Title: TRAV12-3 (T cell receptor alpha variable 12-3), Homo sapiens [A0A0B4J271]

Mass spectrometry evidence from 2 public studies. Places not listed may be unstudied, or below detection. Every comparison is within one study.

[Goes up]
retinoic acid in 10% FBS for 6 days vs undifferentiated, in human SH-SY5Y neuroblastoma cells: 4.3× (n=3)
retinoic acid then retinoic acid plus TPA in 10% FBS for 6 days vs undifferentiated, in human SH-SY5Y neuroblastoma cells: 3.6× (n=3)
retinoic acid in 3% FBS for 6 days vs undifferentiated, in human SH-SY5Y neuroblastoma cells: 6× (n=3)
retinoic acid then retinoic acid plus TPA in 3% FBS for 6 days vs undifferentiated, in human SH-SY5Y neuroblastoma cells: 3.1× (n=3)

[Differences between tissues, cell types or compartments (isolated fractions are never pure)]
membrane/organelle fraction vs cytosol, resting cells, in Homo sapiens CD4+ T cells: 3.3× higher (n=3)